# Plasmodium falciparum PF3D7_0811600 – Uncharacterized protein [Q8IAV1]

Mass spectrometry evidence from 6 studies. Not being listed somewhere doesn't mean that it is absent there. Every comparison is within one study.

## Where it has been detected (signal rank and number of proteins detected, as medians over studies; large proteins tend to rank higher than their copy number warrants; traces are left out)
* gametocytes | rank 260 of 4300 (1 study)
* cultured cells | rank 320 of 3800 (2 studies, 300 to 340)
* asexual blood stage (Plasmodium falciparum with Homo sapiens) | rank 650 of 5900 (1 study)
* cultured cells (Plasmodium falciparum with Homo sapiens) | rank 540 of 2500 (1 study)
* stage V gametocytes | rank 1300 of 2300 (1 study)

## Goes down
* DPL deletion vs wild type, day 9 — Plasmodium falciparum IGP2 gametocytes in cultured human red blood cells — 1.5-fold (n=4)

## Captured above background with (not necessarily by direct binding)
* probe 1590 pull-down vs DMSO control — probe pull-downs from saponin-freed Plasmodium falciparum 3D7 blood-stage parasites — quantified only in probe 1590 (n=3)
* probe 1591 pull-down vs DMSO control — probe pull-downs from saponin-freed Plasmodium falciparum 3D7 blood-stage parasites — quantified only in probe 1591 (n=3)